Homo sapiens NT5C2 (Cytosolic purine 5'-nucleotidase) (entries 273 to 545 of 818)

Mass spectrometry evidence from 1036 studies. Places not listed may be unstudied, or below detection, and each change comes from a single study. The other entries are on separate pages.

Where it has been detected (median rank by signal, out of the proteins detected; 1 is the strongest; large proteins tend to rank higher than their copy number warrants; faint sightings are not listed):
* neural progenitor cells	no. 2100 of 6500 (4 studies, 840 to 2500)
* ABC-1 cells	no. 1500 of 3300 (1 study)
* lung tumor	no. 1800 of 4700 (5 studies, 1400 to 4400)
* 1321N1 cells	no. 2700 of 11000 (1 study)
* EGI-1 cells	no. 2000 of 5800 (1 study)
* SNU-C5 cells (Homo sapiens with Escherichia coli)	no. 2500 of 9100 (1 study)
* aortic smooth muscle cells	no. 1900 of 5300 (1 study)
* iPSC-derived neuronal cells	no. 2300 of 7600 (1 study)
* UM-UC-3 cells	no. 1700 of 4100 (2 studies, 1300 to 2100)
* alveolar type 2 epithelial cells	no. 1300 of 2600 (1 study)
* glioblastoma stem cells	no. 1600 of 3400 (1 study)
* HCCLM3 cells	no. 2000 of 5800 (1 study)
* U-87 MG cells	no. 1900 of 5200 (4 studies, 1300 to 2800)
* olfactory bulb	no. 1500 of 3000 (2 studies, 1300 to 1700)
* monocytes	no. 1400 of 2800 (3 studies, 1300 to 1900)
* NCI-H660 cells	no. 2600 of 9500 (1 study)
* iPSC-derived endothelial cells	no. 2200 of 6700 (1 study)
* epidermis of skin equivalent	no. 1600 of 3700 (1 study)
* frontal lobe	no. 1500 of 3000 (1 study)
* iPSC-derived astrocytes (Homo sapiens with JC polyomavirus)	no. 2300 of 7600 (1 study)
* neurons	no. 2000 of 5800 (1 study)
* RD cells	no. 2400 of 7700 (2 studies, 1400 to 3400)
* TEX cells	no. 2200 of 6800 (1 study)
* HEK293A cells	no. 1800 of 4400 (1 study)
* HUVEC-CS cells	no. 2100 of 5900 (1 study)
* NBL-S cells	no. 1700 of 3900 (1 study)
* cerebral organoids	no. 2100 of 6100 (7 studies, 770 to 3200)
* A549 cells (Homo sapiens with Human adenovirus C serotype 5)	no. 2000 of 5600 (1 study)
* thyroid gland	no. 1700 of 4100 (2 studies, 1500 to 2000)
* blood outgrowth endothelial cells	no. 2500 of 8300 (1 study)
* endometrium	no. 1700 of 4000 (1 study)
* urinary bladder	no. 1800 of 4600 (1 study)
* U2OS cells	no. 2000 of 5400 (17 studies, middle half 1400 to 2400)
* SW620 cells	no. 2200 of 6700 (4 studies, 2000 to 3100)
* DKFZ-BT40 cells	no. 2100 of 5600 (1 study)
* MEL202 R625G-DEG cells	no. 2500 of 7900 (1 study)
* double-positive cells	no. 2100 of 5800 (1 study)
* NB1 cells	no. 2500 of 8300 (2 studies, 2200 to 2800)
* peripheral blood mononuclear cells	no. 2200 of 6300 (3 studies, 2000 to 2300)
* brain	no. 2000 of 5100 (3 studies, 1700 to 2100)
* blood platelets	no. 1700 of 3700 (2 studies, 1200 to 2200)
* Caco-2 cells	no. 2000 of 5200 (5 studies, 630 to 3100)
* ovarian tumor	no. 2400 of 7300 (3 studies, 1600 to 2800)
* SNU-C5 cells	no. 2500 of 8000 (1 study)
* breast tumor	no. 1800 of 4100 (3 studies, 1800 to 2700)
* kidney	no. 1800 of 3900 (5 studies, 1400 to 2400)
* SQ20B cells	no. 1600 of 3200 (1 study)
* head and neck squamous cell carcinoma tumor	no. 2700 of 9200 (1 study)
* urothelial cells (Homo sapiens with BK polyomavirus)	no. 2400 of 7500 (1 study)
* urothelial tumor cells	no. 1700 of 3700 (1 study)
* prostate cancer cells	no. 2600 of 8400 (2 studies, 2200 to 3000)
* HEL92.1.7 cells	no. 2100 of 5800 (1 study)
* AMO-1 cells	no. 2000 of 5300 (1 study)
* microglia	no. 2400 of 7200 (1 study)
* urothelial cells	no. 2400 of 7500 (1 study)
* Ishikawa cells	no. 2100 of 5400 (2 studies, 2000 to 2100)
* luminal progenitor cells	no. 2200 of 5800 (1 study)
* HT-1080 cells	no. 2000 of 5000 (5 studies, 780 to 2400)
* KM12C cells	no. 2300 of 6800 (1 study)
* pericytes	no. 2300 of 6500 (1 study)
* teratoma	no. 1700 of 3400 (1 study)
* C3A cells	no. 1700 of 3400 (1 study)
* UPMM2 cells	no. 1600 of 3000 (1 study)
* Ewing sarcoma xenograft tumors (Homo sapiens with Mus musculus)	no. 2100 of 5600 (1 study)
* NCI-H1650 cells	no. 1700 of 3300 (1 study)
* KYSE-270 cells	no. 2600 of 8300 (1 study)
* ALL-SIL cells	no. 1600 of 3300 (1 study)
* A-498 cells	no. 2100 of 5300 (2 studies)
* iPSC-derived macrophages	no. 1900 of 4500 (4 studies, 1300 to 2100)
* MUTZ-3 cells	no. 1900 of 4200 (1 study)
* MCF10A cells	no. 2500 of 7300 (4 studies, 1600 to 2900)
* hepatic stellate cells	no. 2300 of 6400 (1 study)
* LNCaP AI cells	no. 2400 of 6700 (1 study)
* cultured cancer cells	no. 2600 of 8300 (1 study)
* BJ-5ta cells	no. 2300 of 6400 (1 study)
* iPSC-derived midbrain dopaminergic neurons	no. 2400 of 6800 (2 studies, 1400 to 3300)
* KURAMOCHI cells	no. 2100 of 5100 (1 study)
* THP-1 macrophages	no. 2200 of 5500 (7 studies, 1600 to 3000)
* Flp-In 293 cells	no. 2600 of 7700 (1 study)
* WI-38 cells	no. 1500 of 2500 (1 study)
* OVCAR-3 cells	no. 2700 of 8700 (2 studies, 1900 to 3500)
* glioblastoma cells	no. 2400 of 6800 (4 studies, 2000 to 3700)
* iPS cells	no. 1900 of 4300 (3 studies, 1900 to 2400)
* D283 Med cells	no. 2900 of 9600 (1 study)
* Huh7 cells (Homo sapiens with MERS coronavirus)	no. 2400 of 6900 (1 study)
* A431/CCKBR cells	no. 1700 of 3500 (1 study)
* myoblasts	no. 1700 of 3400 (1 study)
* cerebral cortex	no. 2200 of 5500 (4 studies, 1700 to 3800)
* left ventricle myocardium	no. 1500 of 2700 (1 study)
* femoral artery	no. 1800 of 3600 (1 study)
* mitral valve	no. 1600 of 3000 (1 study)
* NT2-D1 cells	no. 2100 of 4800 (1 study)
* Hs 766T cells	no. 1400 of 2400 (2 studies, 1300 to 1600)
* MFM223 and MDA-MB-231 cells	no. 2500 of 6900 (1 study)
* frontal cortex	no. 1900 of 3900 (4 studies, 1800 to 2700)
* SH-SY5Y cells	no. 2600 of 7500 (13 studies, middle half 2100 to 3000)
* SW1463 cells	no. 2800 of 8600 (1 study)
* tumor interstitial fluid	no. 1400 of 2200 (1 study)
* urothelial tumoroids	no. 1800 of 3800 (1 study)
* ovarian clear cell carcinoma cells	no. 2300 of 6100 (1 study)
* Caco-2 cells (Homo sapiens with Severe acute respiratory syndrome coronavirus 2)	no. 2200 of 5200 (3 studies, 1800 to 2300)
* H1688 cells	no. 1400 of 2200 (1 study)
* substantia nigra	no. 2100 of 5000 (2 studies, 2100 to 2200)
* HFFF-TERT fibroblasts (Homo sapiens with human cytomegalovirus)	no. 2300 of 5800 (1 study)
* OCI-AML2 cells	no. 2200 of 5200 (2 studies, 1800 to 2600)
* SK-MEL-147 cells	no. 2700 of 8000 (1 study)
* LX-2 cells	no. 2600 of 7300 (2 studies, 2300 to 2900)
* EBC-1 cells	no. 2600 of 7100 (1 study)
* liver	no. 2100 of 4800 (14 studies, middle half 1600 to 2700)
* peripheral blood AML blasts	no. 2300 of 5500 (1 study)
* glioblastoma tumor	no. 1700 of 3100 (1 study)
* DKFZ-BT66 cells	no. 2300 of 5700 (1 study)
* HFF-1 cells (Homo sapiens with Human betaherpesvirus 5)	no. 2200 of 5100 (1 study)
* stem cell-derived islets	no. 2100 of 4700 (1 study)
* lung	no. 2200 of 5300 (6 studies, 1400 to 2900)
* iPSC-derived retinal pigment epithelium	no. 2700 of 7600 (1 study)
* HPDE cells	no. 1500 of 2500 (1 study)
* colorectal tumor	no. 2200 of 5100 (4 studies, 1000 to 2800)
* CD4+CCR6+ T cells	no. 2200 of 5000 (1 study)
* pancreas	no. 2000 of 4400 (4 studies, 1800 to 3100)
* PANC-1 and stellate cell co-culture	no. 1400 of 2200 (1 study)
* cholangiocytes	no. 2700 of 7500 (1 study)
* A375 cells	no. 2400 of 6200 (8 studies, middle half 2300 to 2800)
* soleus muscle	no. 1800 of 3600 (1 study)
* UT-7 cells	no. 2400 of 5900 (1 study)
* myoblasts (Homo sapiens with Zika virus)	no. 1800 of 3300 (1 study)
* HEK293T cells	no. 2500 of 6300 (28 studies, middle half 2100 to 2900)
* articular chondrocytes	no. 2600 of 7200 (1 study)
* NIH:OVCAR-3 cells	no. 2200 of 4900 (1 study)
* MM.1S cells	no. 2300 of 5600 (8 studies, middle half 1800 to 2900)
* induced hepatocytes	no. 2400 of 5900 (1 study)
* THP-1 cells	no. 2400 of 5900 (12 studies, middle half 1700 to 3000)
* DAOY cells	no. 2400 of 5900 (2 studies, 2100 to 2800)
* T47D cells	no. 2200 of 4800 (5 studies, 480 to 2200)
* iPSC-derived podocytes	no. 1800 of 3400 (1 study)
* cytotrophoblast progenitor cells	no. 1700 of 2900 (1 study)
* MKN cells	no. 1500 of 2200 (1 study)
* stratum corneum	no. 1900 of 3500 (1 study)
* peripheral blood leukocytes	no. 2000 of 4100 (1 study)
* HepaRG cells	no. 1600 of 2400 (1 study)
* telencephalic organoids	no. 2400 of 5900 (1 study)
* monocyte-derived dendritic cells	no. 1500 of 2100 (1 study)
* fibroblasts	no. 2600 of 6800 (5 studies, 2200 to 3800)
* ARPE-19 cells	no. 2600 of 6600 (2 studies, 2500 to 2700)
* circulating osteoprogenitor cells	no. 1700 of 2900 (1 study)
* K562 cells	no. 2600 of 6500 (18 studies, middle half 2200 to 3200)
* brown adipocytes	no. 1800 of 3100 (1 study)
* induced pluripotent stem cells	no. 2800 of 7800 (13 studies, middle half 2100 to 3500)
* Huh7 cells (Homo sapiens with SARS coronavirus)	no. 2600 of 6500 (1 study)
* hippocampal graft (Homo sapiens with Mus musculus)	no. 2800 of 7600 (1 study)
* T cells	no. 2000 of 4000 (5 studies, 1500 to 2900)
* white matter	no. 2300 of 5200 (2 studies, 2000 to 2600)
* JHOC-5 cells	no. 2700 of 6900 (2 studies, 2500 to 2800)
* HBEC3-KT cells	no. 2200 of 4600 (1 study)
* temporal lobe	no. 2000 of 3800 (1 study)
* HepAD38 cells	no. 2100 of 4400 (1 study)
* T-REx-293 cells	no. 2700 of 7100 (2 studies, 2200 to 3200)
* granulosa cells	no. 2300 of 5200 (2 studies, 1600 to 3000)
* trophectoderm-like cells	no. 3000 of 8600 (1 study)
* myocardium	no. 2500 of 6000 (1 study)
* Hep3B2.1-7 cells	no. 2600 of 6600 (1 study)
* perirhinal cortex	no. 2300 of 4900 (1 study)
* prostate	no. 2200 of 4700 (2 studies, 1500 to 3000)
* SW1990 cells	no. 2700 of 7000 (1 study)
* premotor cortex	no. 2000 of 3700 (1 study)
* gastric cancer cell lines	no. 2800 of 7500 (1 study)
* A1847 cells	no. 2200 of 4400 (1 study)
* skeletal muscle myotubes	no. 1900 of 3400 (2 studies)
* MOLT-4 cells	no. 2500 of 5600 (2 studies, 1700 to 3200)
* kidney tubulointerstitium	no. 2700 of 6800 (1 study)
* Caki-1 cells	no. 1900 of 3400 (1 study)
* olfactory mucosa	no. 1900 of 3300 (1 study)
* uterine fluid	no. 1600 of 2400 (1 study)
* high-grade glioma	no. 2200 of 4600 (1 study)
* KARPAS-45 cells	no. 1900 of 3400 (1 study)
* H460 cells	no. 2700 of 6500 (1 study)
* meibomian gland carcinoma cells	no. 2000 of 3800 (1 study)
* NLF cells	no. 2000 of 3600 (1 study)
* SIG-M5 cells	no. 2500 of 5800 (1 study)
* LOUCY cells	no. 2000 of 3600 (1 study)
* entorhinal cortex	no. 2300 of 4800 (1 study)
* CCRF-CEM cells	no. 2000 of 3600 (1 study)
* left ventricle	no. 2500 of 5600 (4 studies, 2100 to 3000)
* DLD-1 cells	no. 2500 of 5600 (6 studies, 2100 to 2900)
* Calu-3 cells (Homo sapiens with Severe acute respiratory syndrome coronavirus 2)	no. 2900 of 7400 (4 studies, 1700 to 3100)
* SUIT-2 cells	no. 1700 of 2500 (1 study)
* ECRF24 cells	no. 1900 of 3300 (1 study)
* THP-1 macrophages (Homo sapiens with Vaccinia virus)	no. 2800 of 7200 (1 study)
* myospheres	no. 1700 of 2500 (1 study)
* platelets	no. 2000 of 3500 (3 studies, 1600 to 2400)
* parietal cortex	no. 2000 of 3700 (1 study)
* dental plaque (microbial community with Homo sapiens)	no. 1700 of 2500 (1 study)
* H4 cells	no. 2400 of 5100 (1 study)
* BLM cells	no. 3000 of 7700 (1 study)
* dermal microvascular endothelial cells	no. 2800 of 6700 (2 studies, 1600 to 3900)
* 2-cell embryo	no. 2600 of 6100 (1 study)
* ACH-3P cells	no. 1700 of 2600 (1 study)
* SK-OV-3 cells	no. 2400 of 4900 (1 study)
* cerebellum	no. 2100 of 3700 (4 studies, 1900 to 2400)
* cardiac endothelial cells	no. 3100 of 8400 (1 study)
* thoracic aorta	no. 2800 of 6800 (1 study)
* ovarian carcinoma	no. 2300 of 4400 (1 study)
* iPSC-derived cardiomyocyte differentiation culture	no. 2300 of 4400 (1 study)
* IMR-90 cells	no. 3000 of 7500 (1 study)
* RMG-1 cells	no. 1700 of 2500 (1 study)
* blastocyst	no. 2600 of 5800 (1 study)
* carotid atherosclerotic plaque	no. 2300 of 4400 (1 study)
* fibroblasts (Homo sapiens with human cytomegalovirus)	no. 2800 of 6600 (1 study)
* germinal vesicle oocytes	no. 2700 of 6000 (1 study)
* tumor	no. 2700 of 6200 (1 study)
* melanoma	no. 3000 of 7300 (3 studies, 2600 to 3300)
* SK-MEL-28 cells	no. 3600 of 11000 (1 study)
* naive pluripotent stem cells	no. 2300 of 4300 (1 study)
* RKO cells	no. 2900 of 7000 (5 studies, 1300 to 3800)
* HEK293 cells	no. 2900 of 6900 (35 studies, middle half 2100 to 3300)
* olfactory neuroepithelial cells	no. 1900 of 2900 (1 study)
* exocrine pancreas	no. 2900 of 6700 (1 study)
* endothelial colony forming cells	no. 3200 of 8300 (1 study)
* colon mucosa	no. 2200 of 3700 (4 studies, 1600 to 2300)
* A375R cells	no. 2700 of 5600 (1 study)
* KGN cells	no. 2400 of 4600 (2 studies, 2000 to 2800)
* THP-1 cells (Homo sapiens with Mycobacterium marinum)	no. 2000 of 3100 (1 study)
* jejunal mucosa	no. 2900 of 6400 (1 study)
* HMC3 cells	no. 3200 of 8100 (2 studies, 2100 to 4300)
* 22Rv1 cells	no. 2700 of 5600 (6 studies, 1500 to 4300)
* HSB-2 cells	no. 2100 of 3300 (1 study)
* dorsolateral prefrontal cortex	no. 1900 of 2800 (1 study)
* Huh7 cells (Homo sapiens with Severe acute respiratory syndrome coronavirus 2)	no. 3100 of 7600 (1 study)
* colon	no. 2400 of 4400 (5 studies, 1700 to 3200)
* cardiac microtissues	no. 1900 of 2800 (1 study)
* THP-1 cells (Homo sapiens with Semliki Forest virus)	no. 2500 of 4900 (1 study)
* RCC4 cells	no. 2900 of 6300 (1 study)
* embryonic stem cells	no. 3100 of 7200 (5 studies, 1900 to 3600)
* SU.86.86 cells	no. 3200 of 7900 (1 study)
* stem cell-derived cerebral organoids	no. 2700 of 5600 (1 study)
* keratinocytes	no. 2400 of 4200 (5 studies, 2100 to 2800)
* liver endothelial cells	no. 3300 of 8400 (1 study)
* pericytes (Homo sapiens with Human immunodeficiency virus 1 with Severe acute respiratory syndrome coronavirus 2)	no. 2900 of 6500 (1 study)
* nasal epithelium ALI culture (Homo sapiens with Severe acute respiratory syndrome coronavirus 2)	no. 2400 of 4300 (1 study)
* umbilical vein endothelial cells	no. 2700 of 5400 (3 studies, 1900 to 3200)
* HFFF-TERT fibroblasts (Homo sapiens with Human betaherpesvirus 5)	no. 3100 of 7000 (2 studies, 3000 to 3200)
* Flp-In T-REx 293 cells	no. 3300 of 8300 (1 study)
* Merkel cell carcinoma xenograft tumor (Homo sapiens with Mus musculus)	no. 3800 of 11000 (1 study)
* SK-HEP-1 cells	no. 2200 of 3600 (1 study)
* 293T cells (Homo sapiens with Severe acute respiratory syndrome coronavirus 2)	no. 3200 of 7600 (1 study)
* skin-derived mast cells	no. 2300 of 4100 (1 study)
* HAP1 cells	no. 3100 of 7100 (9 studies, middle half 2800 to 3500)
* Calu-3 cells	no. 3200 of 7400 (2 studies, 2800 to 3600)
* KMS-34 cells	no. 2500 of 4700 (1 study)
* endothelial cells	no. 2400 of 4300 (1 study)
* ES-2 cells	no. 2600 of 4800 (1 study)
* pericytes (Homo sapiens with Severe acute respiratory syndrome coronavirus 2)	no. 3000 of 6500 (1 study)
* SK-N-BE(2) cells	no. 3000 of 6600 (2 studies)
* occipital artery	no. 2400 of 4200 (1 study)
* HUVEC	no. 3000 of 6500 (5 studies, 1700 to 4000)
* kidney endothelial cells	no. 3400 of 8500 (1 study)
* MAST109 cells	no. 3500 of 8700 (1 study)
* HEK293 Flp-In cells	no. 3400 of 8400 (1 study)
* kidney cortex	no. 2900 of 6200 (1 study)
* pluripotent stem cells	no. 2800 of 5600 (1 study)
* SCC13 cells	no. 2500 of 4400 (1 study)
* skin fibroblasts	no. 2400 of 4100 (9 studies, middle half 1700 to 2600)
* subcutaneous adipose tissue	no. 2600 of 4800 (2 studies, 2100 to 3100)
* GP2d cells	no. 3000 of 6200 (1 study)
* 293T cells	no. 3300 of 7600 (1 study)
* P12-ICHIKAWA cells	no. 2200 of 3300 (1 study)
* AML blasts	no. 2900 of 5800 (2 studies, 2000 to 3800)
* HCT-15 cells	no. 2800 of 5400 (1 study)
* LM2 cells	no. 3200 of 7400 (1 study)
* WPMY-1 cells	no. 2100 of 3100 (1 study)
* AC16 cells	no. 3000 of 6500 (2 studies, 2600 to 3500)
* bone marrow plasma cells	no. 2900 of 5900 (1 study)
* LUHMES cells	no. 2600 of 4700 (2 studies, 1600 to 3600)